## Dhrs7c (Dehydrogenase/reductase SDR family member 7C), Rattus norvegicus

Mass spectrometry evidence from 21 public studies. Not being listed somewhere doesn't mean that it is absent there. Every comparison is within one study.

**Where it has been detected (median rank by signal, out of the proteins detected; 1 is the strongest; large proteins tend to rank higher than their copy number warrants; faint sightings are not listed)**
- skeletal muscle	rank 540 of 3400 (1 study)
- tibialis anterior muscle	rank 270 of 640 (1 study)
- left ventricle	rank 870 of 5400 (1 study)
- gastrocnemius muscle	rank 260 of 400 (1 study)
- plantaris muscle	rank 460 of 1100 (1 study)
- right ventricle	rank 1200 of 5300 (1 study)
- heart	rank 1200 of 4100 (10 studies, middle half 1100 to 1300)
- heart left ventricle	rank 1200 of 3300 (4 studies, 710 to 1300)
- left atrium	rank 1700 of 5600 (1 study)
- right atrium	rank 1800 of 5700 (1 study)

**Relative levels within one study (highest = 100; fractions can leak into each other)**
- left ventricle 100, right ventricle 68, left atrium 31, right atrium 31
- skeletal muscle 100

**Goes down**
- neonatal rat ventricular myocytes in culture | Tbx18 transduction vs GFP transduction | 1.8-fold (n=5)

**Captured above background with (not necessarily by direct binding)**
- streptavidin pull-downs from adult rat cardiomyocytes expressing Cavβ2b-V5-APEX2, treated with biotin-phenol | biotinylated (+H2O2) vs non-activated (-H2O2) Cavβ2b-APEX2 pull-down | quantified only in with H2O2 (n=3)

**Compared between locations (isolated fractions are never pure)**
- heart tissue of rats | left atrium vs left ventricle | 3.2-fold lower (n=3)
- heart tissue of rats | right atrium vs right ventricle | 2.2-fold lower (n=3)
- Rattus norvegicus | leg muscle vs kidney | quantified only in leg muscle (n=4)